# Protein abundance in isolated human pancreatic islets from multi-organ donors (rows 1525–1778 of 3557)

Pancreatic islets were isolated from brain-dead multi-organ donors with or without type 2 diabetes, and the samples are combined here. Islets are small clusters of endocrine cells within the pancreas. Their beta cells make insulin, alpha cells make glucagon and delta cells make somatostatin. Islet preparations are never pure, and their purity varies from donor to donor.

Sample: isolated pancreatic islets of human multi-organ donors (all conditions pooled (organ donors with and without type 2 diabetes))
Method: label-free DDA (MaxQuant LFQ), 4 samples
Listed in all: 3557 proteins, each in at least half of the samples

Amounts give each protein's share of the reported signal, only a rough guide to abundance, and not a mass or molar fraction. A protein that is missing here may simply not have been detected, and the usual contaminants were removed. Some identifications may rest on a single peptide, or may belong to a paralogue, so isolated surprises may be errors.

| Rank | Gene | Description | Abundance (ppm) | Detected in |
| --- | --- | --- | --- | --- |
| 1525 | LSR | Lipolysis-stimulated lipoprotein receptor | 59 | 3/4 |
| 1526 | ISCA2 | Iron-sulfur cluster assembly 2 homolog, mitochondrial | 59 | 4/4 |
| 1527 | NAP1L1 | Nucleosome assembly protein 1-like 1 | 59 | 4/4 |
| 1528 | RPA2 | Replication protein A 32 kDa subunit | 59 | 4/4 |
| 1529 | CD200 | OX-2 membrane glycoprotein | 59 | 4/4 |
| 1530 | ATP5MG | ATP synthase F(0) complex subunit g, mitochondrial | 59 | 4/4 |
| 1531 | MAOA | Amine oxidase [flavin-containing] A | 59 | 4/4 |
| 1532 | EPS8L2 | Epidermal growth factor receptor kinase substrate 8-like protein 2 | 59 | 4/4 |
| 1533 | TECR | Very-long-chain enoyl-CoA reductase | 59 | 4/4 |
| 1534 | HSPA4L | Heat shock 70 kDa protein 4L | 59 | 4/4 |
| 1535 | CAPZA1 | F-actin-capping protein subunit alpha-1 | 58 | 4/4 |
| 1536 | TOP1 | DNA topoisomerase 1 | 58 | 3/4 |
| 1537 | MDC1 | Mediator of DNA damage checkpoint protein 1 | 58 | 3/4 |
| 1538 | PLCXD3 | PI-PLC X domain-containing protein 3 | 58 | 4/4 |
| 1539 | LYPLA1 | Acyl-protein thioesterase 1 | 58 | 4/4 |
| 1540 | MAP7 | Ensconsin | 58 | 4/4 |
| 1541 | RAD23A | UV excision repair protein RAD23 homolog A | 58 | 4/4 |
| 1542 | PCP4 | Calmodulin regulator protein PCP4 | 58 | 2/4 |
| 1543 | S100A4 | Protein S100-A4 | 58 | 4/4 |
| 1544 | AGL | Glycogen debranching enzyme | 58 | 4/4 |
| 1545 | TMEM263 | Transmembrane protein 263 | 58 | 4/4 |
| 1546 | SLC39A14 | Metal cation symporter ZIP14 | 58 | 3/4 |
| 1547 | SRSF7 | Serine/arginine-rich splicing factor 7 | 58 | 3/4 |
| 1548 | JPT1 | Jupiter microtubule associated homolog 1 | 58 | 4/4 |
| 1549 | GAMT | Guanidinoacetate N-methyltransferase | 58 | 4/4 |
| 1550 | KYAT3 | Kynurenine--oxoglutarate transaminase 3 | 57 | 4/4 |
| 1551 | MAP2K2 | Dual specificity mitogen-activated protein kinase kinase 2 | 57 | 4/4 |
| 1552 | TMED8 | Protein TMED8 | 57 | 3/4 |
| 1553 | SYAP1 | Synapse-associated protein 1 | 57 | 4/4 |
| 1554 | TUBB8 | Tubulin beta-8 chain | 57 | 2/4 |
| 1555 | DNAJB4 | DnaJ homolog subfamily B member 4 | 57 | 3/4 |
| 1556 | SSBP1 | Single-stranded DNA-binding protein, mitochondrial | 57 | 4/4 |
| 1557 | TST | Thiosulfate sulfurtransferase | 57 | 4/4 |
| 1558 | FXR1 | RNA-binding protein FXR1 | 57 | 4/4 |
| 1559 | MT-CO2 | Cytochrome c oxidase subunit 2 | 57 | 4/4 |
| 1560 | SYN1 | Synapsin-1 | 57 | 4/4 |
| 1561 | LONP1 | Lon protease homolog, mitochondrial | 57 | 4/4 |
| 1562 | GET3 | ATPase GET3 | 57 | 4/4 |
| 1563 | AP1M2 | AP-1 complex subunit mu-2 | 57 | 4/4 |
| 1564 | GNG12 | Guanine nucleotide-binding protein G(I)/G(S)/G(O) subunit gamma-12 | 57 | 3/4 |
| 1565 | DAG1 | Dystroglycan 1 | 57 | 4/4 |
| 1566 | BZW1 | eIF5-mimic protein 2 | 57 | 3/4 |
| 1567 | MAP2K1 | Dual specificity mitogen-activated protein kinase kinase 1 | 56 | 3/4 |
| 1568 | CBX5 | Chromobox protein homolog 5 | 56 | 4/4 |
| 1569 | LYSMD2 | LysM and putative peptidoglycan-binding domain-containing protein 2 | 56 | 3/4 |
| 1570 | PRKAR1A | cAMP-dependent protein kinase type I-alpha regulatory subunit | 56 | 4/4 |
| 1571 | ATG3 | Ubiquitin-like-conjugating enzyme ATG3 | 56 | 3/4 |
| 1572 | RSL1D1 | Ribosomal L1 domain-containing protein 1 | 56 | 4/4 |
| 1573 | RANGAP1 | Ran GTPase-activating protein 1 | 56 | 3/4 |
| 1574 | SCAMP2 | Secretory carrier-associated membrane protein 2 | 56 | 4/4 |
| 1575 | DENND4C | DENN domain-containing protein 4C | 56 | 3/4 |
| 1576 | DPEP1 | Dipeptidase 1 | 56 | 4/4 |
| 1577 | PRPSAP2 | Phosphoribosyl pyrophosphate synthase-associated protein 2 | 56 | 4/4 |
| 1578 | MYEF2 | Myelin expression factor 2 | 56 | 4/4 |
| 1579 | DHRS7 | Dehydrogenase/reductase SDR family member 7 | 56 | 4/4 |
| 1580 | KGD4 | Alpha-ketoglutarate dehydrogenase component 4 | 56 | 4/4 |
| 1581 | COPS3 | COP9 signalosome complex subunit 3 | 55 | 4/4 |
| 1582 | RBM12 | RNA-binding protein 12 | 55 | 4/4 |
| 1583 | PHF5A | PHD finger-like domain-containing protein 5A | 55 | 4/4 |
| 1584 | PICALM | Phosphatidylinositol-binding clathrin assembly protein | 55 | 4/4 |
| 1585 | MMUT | Methylmalonyl-CoA mutase, mitochondrial | 55 | 4/4 |
| 1586 | TMOD1 | Tropomodulin-1 | 55 | 4/4 |
| 1587 | C1QB | Complement C1q subcomponent subunit B | 55 | 4/4 |
| 1588 | ARL6IP5 | PRA1 family protein 3 | 55 | 3/4 |
| 1589 | PMM2 | Phosphomannomutase 2 | 55 | 4/4 |
| 1590 | ACSL1 | Long-chain-fatty-acid--CoA ligase 1 | 55 | 4/4 |
| 1591 | POFUT1 | GDP-fucose protein O-fucosyltransferase 1 | 55 | 4/4 |
| 1592 | MXRA7 | Matrix-remodeling-associated protein 7 | 55 | 3/4 |
| 1593 | PLD3 | 5'-3' exonuclease PLD3 | 55 | 4/4 |
| 1594 | BUB3 | Mitotic checkpoint protein BUB3 | 55 | 4/4 |
| 1595 | MLIP | Muscular LMNA-interacting protein | 55 | 4/4 |
| 1596 | MDP1 | Magnesium-dependent phosphatase 1 | 54 | 3/4 |
| 1597 | AGR2 | Anterior gradient protein 2 homolog | 54 | 4/4 |
| 1598 | EIF3M | Eukaryotic translation initiation factor 3 subunit M | 54 | 4/4 |
| 1599 | ACTL6A | Actin-like protein 6A | 54 | 4/4 |
| 1600 | PQBP1 | Polyglutamine-binding protein 1 | 54 | 3/4 |
| 1601 | MUC13 | Mucin-13 | 54 | 4/4 |
| 1602 | CHD4 | Chromodomain-helicase-DNA-binding protein 4 | 54 | 3/4 |
| 1603 | ZNF638 | Zinc finger protein 638 | 54 | 4/4 |
| 1604 | LHPP | Phospholysine phosphohistidine inorganic pyrophosphate phosphatase | 54 | 4/4 |
| 1605 | AKAP9 | A-kinase anchor protein 9 | 54 | 3/4 |
| 1606 | FAM107B | Protein FAM107B | 54 | 4/4 |
| 1607 | PITPNA | Phosphatidylinositol transfer protein alpha isoform | 54 | 4/4 |
| 1608 | ETFDH | Electron transfer flavoprotein-ubiquinone oxidoreductase, mitochondrial | 54 | 4/4 |
| 1609 | NUP93 | Nuclear pore complex protein Nup93 | 54 | 3/4 |
| 1610 | FAM114A1 | Protein NOXP20 | 54 | 4/4 |
| 1611 | FAM162A | Protein FAM162A | 53 | 4/4 |
| 1612 | SNX9 | Sorting nexin-9 | 53 | 4/4 |
| 1613 | SNRPB/SNRPN | Small nuclear ribonucleoprotein-associated proteins B and B' | 53 | 4/4 |
| 1614 | CUL4B | Cullin-4B | 53 | 4/4 |
| 1615 | SCRIB | Protein scribble homolog | 53 | 3/4 |
| 1616 | PPP6R3 | Serine/threonine-protein phosphatase 6 regulatory subunit 3 | 53 | 4/4 |
| 1617 | ACP2 | Lysosomal acid phosphatase | 53 | 4/4 |
| 1618 | KPNA1 | Importin subunit alpha-5 | 53 | 4/4 |
| 1619 | RBBP7 | Histone-binding protein RBBP7 | 53 | 4/4 |
| 1620 | CLMN | Calmin | 53 | 4/4 |
| 1621 | DBT | Lipoamide acyltransferase component of branched-chain alpha-keto acid dehydrogenase complex, mitochondrial | 53 | 3/4 |
| 1622 | CHMP4A | Charged multivesicular body protein 4a | 53 | 3/4 |
| 1623 | MYLK | Myosin light chain kinase, smooth muscle | 53 | 4/4 |
| 1624 | SQOR | Sulfide:quinone oxidoreductase, mitochondrial | 53 | 4/4 |
| 1625 | GNAO1 | Guanine nucleotide-binding protein G(o) subunit alpha | 53 | 4/4 |
| 1626 | PTPN11 | Tyrosine-protein phosphatase non-receptor type 11 | 53 | 4/4 |
| 1627 | GMPR2 | GMP reductase 2 | 53 | 4/4 |
| 1628 | PEPD | Xaa-Pro dipeptidase | 52 | 4/4 |
| 1629 | TOMM70 | Mitochondrial import receptor subunit TOM70 | 52 | 4/4 |
| 1630 | GNL1 | Guanine nucleotide-binding protein-like 1 | 52 | 4/4 |
| 1631 | MAOB | Amine oxidase [flavin-containing] B | 52 | 4/4 |
| 1632 | IARS2 | Isoleucine--tRNA ligase, mitochondrial | 52 | 4/4 |
| 1633 | HDDC3 | Guanosine-3',5'-bis(diphosphate) 3'-pyrophosphohydrolase MESH1 | 52 | 3/4 |
| 1634 | PITRM1 | Presequence protease, mitochondrial | 52 | 4/4 |
| 1635 | CYB5B | Cytochrome b5 type B | 52 | 4/4 |
| 1636 | MAT2B | Methionine adenosyltransferase 2 subunit beta | 52 | 4/4 |
| 1637 | YBX3 | Y-box-binding protein 3 | 52 | 4/4 |
| 1638 | SAMHD1 | Deoxynucleoside triphosphate triphosphohydrolase SAMHD1 | 52 | 4/4 |
| 1639 | IMMT | MICOS complex subunit MIC60 | 52 | 4/4 |
| 1640 | APPL1 | DCC-interacting protein 13-alpha | 52 | 4/4 |
| 1641 | AHSA1 | Activator of 90 kDa heat shock protein ATPase homolog 1 | 52 | 4/4 |
| 1642 | NUP35 | Nucleoporin NUP35 | 52 | 4/4 |
| 1643 | SMS | Spermine synthase | 52 | 4/4 |
| 1644 | EPM2AIP1 | EPM2A-interacting protein 1 | 51 | 4/4 |
| 1645 | LMCD1 | LIM and cysteine-rich domains protein 1 | 51 | 4/4 |
| 1646 | ME2 | NAD-dependent malic enzyme, mitochondrial | 51 | 4/4 |
| 1647 | APEH | Acylamino-acid-releasing enzyme | 51 | 4/4 |
| 1648 | GOLGA4 | Golgin subfamily A member 4 | 51 | 4/4 |
| 1649 | WBP11 | WW domain-binding protein 11 | 51 | 4/4 |
| 1650 | SEC24B | Protein transport protein Sec24B | 51 | 4/4 |
| 1651 | NHLRC2 | NHL repeat-containing protein 2 | 51 | 4/4 |
| 1652 | IRGQ | Immunity-related GTPase family Q protein | 51 | 4/4 |
| 1653 | ABCF1 | ATP-binding cassette sub-family F member 1 | 51 | 3/4 |
| 1654 | STAT1 | Signal transducer and activator of transcription 1-alpha/beta | 51 | 4/4 |
| 1655 | RPA1 | Replication protein A 70 kDa DNA-binding subunit | 51 | 4/4 |
| 1656 | MTAP | S-methyl-5'-thioadenosine phosphorylase | 51 | 4/4 |
| 1657 | RAB3D | Ras-related protein Rab-3D | 51 | 3/4 |
| 1658 | SERPINH1 | Serpin H1 | 51 | 4/4 |
| 1659 | PSMD8 | 26S proteasome non-ATPase regulatory subunit 8 | 51 | 4/4 |
| 1660 | TRAP1 | Heat shock protein 75 kDa, mitochondrial | 51 | 3/4 |
| 1661 | SYNJ2BP | Synaptojanin-2-binding protein | 51 | 3/4 |
| 1662 | ERLIN2 | Erlin-2 | 51 | 4/4 |
| 1663 | ADD3 | Gamma-adducin | 51 | 3/4 |
| 1664 | GLRX | Glutaredoxin-1 | 51 | 4/4 |
| 1665 | PODXL | Podocalyxin | 51 | 4/4 |
| 1666 | ERAP1 | Endoplasmic reticulum aminopeptidase 1 | 50 | 4/4 |
| 1667 | ATP5MF | ATP synthase F(0) complex subunit f, mitochondrial | 50 | 3/4 |
| 1668 | COG5 | Conserved oligomeric Golgi complex subunit 5 | 50 | 3/4 |
| 1669 | PTGR2 | Prostaglandin reductase 2 | 50 | 4/4 |
| 1670 | SEL1L | Protein sel-1 homolog 1 | 50 | 4/4 |
| 1671 | SRM | Spermidine synthase | 50 | 4/4 |
| 1672 | FKBP5 | Peptidyl-prolyl cis-trans isomerase FKBP5 | 50 | 4/4 |
| 1673 | MPST | 3-mercaptopyruvate sulfurtransferase | 50 | 4/4 |
| 1674 | COX7C | Cytochrome c oxidase subunit 7C, mitochondrial | 50 | 3/4 |
| 1675 | CAMK2D | Calcium/calmodulin-dependent protein kinase type II subunit delta | 50 | 3/4 |
| 1676 | SGTA | Small glutamine-rich tetratricopeptide repeat-containing protein alpha | 50 | 4/4 |
| 1677 | COPS4 | COP9 signalosome complex subunit 4 | 50 | 4/4 |
| 1678 | SACM1L | Phosphatidylinositol-3-phosphatase SAC1 | 50 | 4/4 |
| 1679 | FDPS | Farnesyl pyrophosphate synthase | 50 | 4/4 |
| 1680 | GNG4 | Guanine nucleotide-binding protein G(I)/G(S)/G(O) subunit gamma-4 | 50 | 3/4 |
| 1681 | GOSR1 | Golgi SNAP receptor complex member 1 | 49 | 4/4 |
| 1682 | EIF3J | Eukaryotic translation initiation factor 3 subunit J | 49 | 2/4 |
| 1683 | UBTF | Nucleolar transcription factor 1 | 49 | 4/4 |
| 1684 | DNAJB2 | DnaJ homolog subfamily B member 2 | 49 | 4/4 |
| 1685 | CHCHD4 | Mitochondrial intermembrane space import and assembly protein 40 | 49 | 4/4 |
| 1686 | PPM1A | Protein phosphatase 1A | 49 | 4/4 |
| 1687 | WFS1 | Wolframin | 49 | 4/4 |
| 1688 | CRH | Corticoliberin | 49 | 4/4 |
| 1689 | MAN2A1 | Alpha-mannosidase 2 | 49 | 4/4 |
| 1690 | KLC2 | Kinesin light chain 2 | 49 | 4/4 |
| 1691 | HSD17B12 | Very-long-chain 3-oxoacyl-CoA reductase | 49 | 4/4 |
| 1692 | VAT1L | Synaptic vesicle membrane protein VAT-1 homolog-like | 49 | 4/4 |
| 1693 | CETN2 | Centrin-2 | 49 | 4/4 |
| 1694 | TSNAX | Translin-associated protein X | 48 | 4/4 |
| 1695 | FAM169A | Soluble lamin-associated protein of 75 kDa | 48 | 4/4 |
| 1696 | PLEKHA6 | Pleckstrin homology domain-containing family A member 6 | 48 | 4/4 |
| 1697 | ADAM10 | Disintegrin and metalloproteinase domain-containing protein 10 | 48 | 4/4 |
| 1698 | THUMPD1 | THUMP domain-containing protein 1 | 48 | 4/4 |
| 1699 | UBE2M | NEDD8-conjugating enzyme Ubc12 | 48 | 4/4 |
| 1700 | TES | Testin | 48 | 3/4 |
| 1701 | SNX2 | Sorting nexin-2 | 48 | 4/4 |
| 1702 | PKP2 | Plakophilin-2 | 48 | 3/4 |
| 1703 | FAM114A2 | Protein FAM114A2 | 48 | 4/4 |
| 1704 | SKIC3 | Superkiller complex protein 3 | 48 | 4/4 |
| 1705 | TRIP6 | Thyroid receptor-interacting protein 6 | 48 | 4/4 |
| 1706 | PPP1R14B | Protein phosphatase 1 regulatory subunit 14B | 48 | 4/4 |
| 1707 | ICAM1 | Intercellular adhesion molecule 1 | 48 | 4/4 |
| 1708 | AP3M1 | AP-3 complex subunit mu-1 | 48 | 4/4 |
| 1709 | BLVRA | Biliverdin reductase A | 48 | 4/4 |
| 1710 | CDC42EP4 | Cdc42 effector protein 4 | 48 | 3/4 |
| 1711 | UFD1 | Ubiquitin recognition factor in ER-associated degradation protein 1 | 48 | 4/4 |
| 1712 | ASL | Argininosuccinate lyase | 48 | 4/4 |
| 1713 | STAT3 | Signal transducer and activator of transcription 3 | 48 | 4/4 |
| 1714 | TUBA1A/TUBA3E | Tubulin alpha-1A chain | 48 | 2/4 |
| 1715 | SNCA | Alpha-synuclein | 47 | 4/4 |
| 1716 | GMDS | GDP-mannose 4,6 dehydratase | 47 | 4/4 |
| 1717 | ERGIC1 | Endoplasmic reticulum-Golgi intermediate compartment protein 1 | 47 | 4/4 |
| 1718 | ACP3 | Prostatic acid phosphatase | 47 | 4/4 |
| 1719 | RBM8A | RNA-binding protein 8A | 47 | 4/4 |
| 1720 | F11R | Junctional adhesion molecule A | 47 | 4/4 |
| 1721 | HEBP1 | Heme-binding protein 1 | 47 | 3/4 |
| 1722 | SNX3 | Sorting nexin-3 | 47 | 4/4 |
| 1723 | PTER | N-acetyltaurine hydrolase | 47 | 3/4 |
| 1724 | ITGA2 | Integrin alpha-2 | 47 | 4/4 |
| 1725 | SYT5 | Synaptotagmin-5 | 47 | 3/4 |
| 1726 | CACNA2D1 | Voltage-dependent calcium channel subunit alpha-2/delta-1 | 47 | 3/4 |
| 1727 | HK1 | Hexokinase-1 | 47 | 4/4 |
| 1728 | F9 | Coagulation factor IX | 46 | 2/4 |
| 1729 | PAK4 | Serine/threonine-protein kinase PAK 4 | 46 | 4/4 |
| 1730 | ERLEC1 | Endoplasmic reticulum lectin 1 | 46 | 4/4 |
| 1731 | STX3 | Syntaxin-3 | 46 | 4/4 |
| 1732 | ALDH1L1 | Cytosolic 10-formyltetrahydrofolate dehydrogenase | 46 | 4/4 |
| 1733 | RBM10 | RNA-binding protein 10 | 46 | 4/4 |
| 1734 | HBS1L | HBS1-like protein | 46 | 4/4 |
| 1735 | NUP153 | Nuclear pore complex protein Nup153 | 46 | 3/4 |
| 1736 | CHMP2B | Charged multivesicular body protein 2b | 46 | 3/4 |
| 1737 | IRF2BP1 | Interferon regulatory factor 2-binding protein 1 | 46 | 3/4 |
| 1738 | HSPA13 | Heat shock 70 kDa protein 13 | 46 | 4/4 |
| 1739 | AAK1 | AP2-associated protein kinase 1 | 46 | 4/4 |
| 1740 | FLOT1 | Flotillin-1 | 46 | 4/4 |
| 1741 | POR | NADPH--cytochrome P450 reductase | 45 | 4/4 |
| 1742 | PRKAR2B | cAMP-dependent protein kinase type II-beta regulatory subunit | 45 | 3/4 |
| 1743 | MTFR1L | Mitochondrial fission regulator 1-like | 45 | 3/4 |
| 1744 | RO60 | RNA-binding protein RO60 | 45 | 4/4 |
| 1745 | FLYWCH2 | FLYWCH family member 2 | 45 | 4/4 |
| 1746 | ATP5ME | ATP synthase F(0) complex subunit e, mitochondrial | 45 | 3/4 |
| 1747 | CNPY3 | Protein canopy homolog 3 | 45 | 3/4 |
| 1748 | RNASET2 | Ribonuclease T2 | 45 | 3/4 |
| 1749 | PDZK1/PDZK1P1 | Na(+)/H(+) exchange regulatory cofactor NHE-RF3 | 45 | 4/4 |
| 1750 | CUL3 | Cullin-3 | 45 | 4/4 |
| 1751 | STAM | Signal transducing adapter molecule 1 | 45 | 4/4 |
| 1752 | PAPSS1 | Bifunctional 3'-phosphoadenosine 5'-phosphosulfate synthase 1 | 45 | 4/4 |
| 1753 | LRPAP1 | Alpha-2-macroglobulin receptor-associated protein | 45 | 4/4 |
| 1754 | FAF2 | FAS-associated factor 2 | 45 | 4/4 |
| 1755 | FIS1 | Mitochondrial fission 1 protein | 45 | 4/4 |
| 1756 | WASF2 | Actin-binding protein WASF2 | 45 | 3/4 |
| 1757 | WASL | Actin nucleation-promoting factor WASL | 45 | 3/4 |
| 1758 | G6PD | Glucose-6-phosphate 1-dehydrogenase | 45 | 4/4 |
| 1759 | SMARCC2 | SWI/SNF complex subunit SMARCC2 | 45 | 4/4 |
| 1760 | APP | Amyloid-beta precursor protein | 45 | 4/4 |
| 1761 | SLC2A13 | Proton myo-inositol cotransporter | 44 | 4/4 |
| 1762 | GPX4 | Phospholipid hydroperoxide glutathione peroxidase GPX4 | 44 | 4/4 |
| 1763 | CKAP5 | Cytoskeleton-associated protein 5 | 44 | 4/4 |
| 1764 | ADH1C | Alcohol dehydrogenase 1C | 44 | 4/4 |
| 1765 | GCSH | Glycine cleavage system H protein, mitochondrial | 44 | 3/4 |
| 1766 | TTC38 | Tetratricopeptide repeat protein 38 | 44 | 4/4 |
| 1767 | PRPF31 | U4/U6 small nuclear ribonucleoprotein Prp31 | 44 | 3/4 |
| 1768 | ENPP1 | Ectonucleotide pyrophosphatase/phosphodiesterase family member 1 | 44 | 4/4 |
| 1769 | MSI2 | RNA-binding protein Musashi homolog 2 | 44 | 3/4 |
| 1770 | NDRG1 | Protein NDRG1 | 44 | 4/4 |
| 1771 | TTC1 | Tetratricopeptide repeat protein 1 | 44 | 4/4 |
| 1772 | EPS15 | Epidermal growth factor receptor substrate 15 | 44 | 4/4 |
| 1773 | EIF2A | Eukaryotic translation initiation factor 2A | 44 | 4/4 |
| 1774 | OCRL | Inositol polyphosphate 5-phosphatase OCRL | 44 | 4/4 |
| 1775 | FBXO2 | F-box only protein 2 | 44 | 4/4 |
| 1776 | NNT | NAD(P) transhydrogenase, mitochondrial | 44 | 3/4 |
| 1777 | GGT1/GGT2P/GGT3P | Glutathione hydrolase 1 proenzyme | 44 | 4/4 |
| 1778 | ABI1 | Abl interactor 1 | 44 | 4/4 |